# MTERF2 – Transcription termination factor 2, mitochondrial, Homo sapiens

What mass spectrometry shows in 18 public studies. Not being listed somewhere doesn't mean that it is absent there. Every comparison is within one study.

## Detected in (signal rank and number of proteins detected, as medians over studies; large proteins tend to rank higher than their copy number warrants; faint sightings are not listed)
chorionic villi — no. 1000 of 1500 (1 study)
myocardium — no. 3500 of 6000 (1 study)
heart left ventricle — no. 4300 of 6800 (2 studies, 3700 to 5000)
K562 cells — no. 4600 of 6900 (2 studies, 4300 to 4800)
A549 cells (Homo sapiens with Influenza A virus) — no. 5600 of 8600 (1 study)
HEK293 cells — no. 6000 of 9000 (2 studies, 4900 to 7100)

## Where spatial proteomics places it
mitochondrion — NCI-H1975 cells, NCI-H2009 cells, Flp-In 293 cells

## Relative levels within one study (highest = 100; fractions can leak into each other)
HCC1419 cells 100, MDA-MB-157 cells 84, T47D cells 75, CAL-51 cells 69, down to BT-20 cells 43
ALL-PO cells 100, 697 cells 89, NALM-6 cells 76, TMD5 cells 74, down to MOLT-16 cells 15

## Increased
human HEK293 wild-type cells | hypoxia (1% O2, 1 week) vs normoxia (21% O2) | 1.6x (n=3)
early-stage non-small cell lung cancer tumours | large cell neuroendocrine carcinoma vs adenocarcinoma | 1.6x (n=10)
in vitro differentiated human SGBS adipocytes | rosiglitazone vs DMSO (4 days) | 1.6x (n=4)
formalin-fixed paraffin-embedded testis biopsies from men with azoospermia | Sertoli cell only syndrome vs obstructive azoospermia with normal spermatogenesis | 5.5x (n=9)

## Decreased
human HEK293 cells | COX6B1 knockout vs wild type | quantified only in Wild type (n=3)
human HEK293 cells | ATP5F1B knockout vs wild type | quantified only in Wild type (n=3)
human LNCaP cells | compound T (48 h) vs DMSO | 2.4x (n=3)
human PSN1 pancreatic cancer cells | JNJ-64619178 plus indisulam (96 h) vs DMSO | 1.6x (n=8)
in vitro differentiated human SGBS adipocytes | 10 µM TBBPA vs DMSO (8 days) | 2.3x (n=4)
in vitro differentiated human SGBS adipocytes | 10 µM TCBPA vs DMSO (8 days) | 1.6x (n=4)